Uncharacterized protein (HEBP2), Cavia porcellus

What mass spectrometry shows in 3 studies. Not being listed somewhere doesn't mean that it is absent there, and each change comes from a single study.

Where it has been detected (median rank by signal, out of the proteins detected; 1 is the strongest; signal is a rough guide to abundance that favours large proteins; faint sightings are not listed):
cochlea [rank 620 of 1300 (1 study)]
sclera [rank 2200 of 6100 (1 study)]
choroid [rank 2700 of 6700 (1 study)]

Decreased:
aortic constriction plus isoproterenol heart failure vs sham control, in left ventricle free wall of guinea pig hearts: 1.5-fold (n=4)